# hupA – Non-specific DNA-binding protein HBsu signal recognition particle-like (SRP) component in Clostridioides difficile

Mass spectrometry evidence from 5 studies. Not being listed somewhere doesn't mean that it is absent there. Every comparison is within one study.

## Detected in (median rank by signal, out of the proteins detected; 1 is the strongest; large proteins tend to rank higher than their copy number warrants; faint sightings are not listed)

* cultured cells  no. 32 of 1600 (3 studies, 10 to 67)
* cultured cells (Clostridioides difficile with Agathobacter rectalis)  no. 100 of 1700 (1 study)

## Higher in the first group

* Clostridioides difficile ATCC 9689 cells grown in RCM medium in a transwell bottom chamber | co-culture with Bifidobacterium longum (separated by transwell membrane, 10 h) vs monoculture | 1.7x (n=4)
* spores of Clostridioides difficile 630 vs vegetative cells of Clostridioides difficile 630 grown in culture | spores vs vegetative cells | 3.3x (n=3)